atpD, ATP synthase subunit beta, Pseudomonas aeruginosa [Q9HT20]

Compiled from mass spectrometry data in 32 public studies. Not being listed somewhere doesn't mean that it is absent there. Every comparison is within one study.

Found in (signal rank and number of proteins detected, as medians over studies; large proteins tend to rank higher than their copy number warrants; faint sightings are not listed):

• cultured cells — rank 24 of 2500 (22 studies, middle half 14 to 54)
• pellicle biofilm — rank 30 of 1800 (1 study)
• cultured cells (Pseudomonas aeruginosa with Pseudomonas phage phiKZ) — rank 46 of 3000 (2 studies, 23 to 69)
• intracellular in epithelial cells (Pseudomonas aeruginosa with Homo sapiens) — rank 63 of 4200 (1 study)
• cultured cells (Pseudomonas aeruginosa with Pseudomonas phage WCHPA-P1) — rank 140 of 3400 (1 study)

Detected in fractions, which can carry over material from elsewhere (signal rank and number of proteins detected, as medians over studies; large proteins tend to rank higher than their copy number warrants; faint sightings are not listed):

• cultured cells, membranes — rank 11 of 3600 (1 study)
• cultured cells, polyphosphate granule-enriched pellet — rank 23 of 720 (1 study)
• cultured cells, culture medium — rank 21 of 440 (3 studies, 19 to 37)
• cultured cells, extracellular vesicles — rank 48 of 1500 (2 studies, 37 to 59)
• cultured cells, soluble fraction — rank 95 of 2200 (1 study)

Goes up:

• Pseudomonas aeruginosa clinical isolate LESB58 grown in cation-adjusted Mueller-Hinton broth; carbenicillin (4 h) vs untreated 4 h control: 1.8x (n=4)
• Pseudomonas aeruginosa cultured in LB medium to early stationary phase; oxaborole-resistant mutant 10 vs wild type: 1.6x (n=4)

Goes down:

• Pseudomonas aeruginosa PA14 liquid cultures; 6 h vs 1 h of growth: 1.5x (n=4)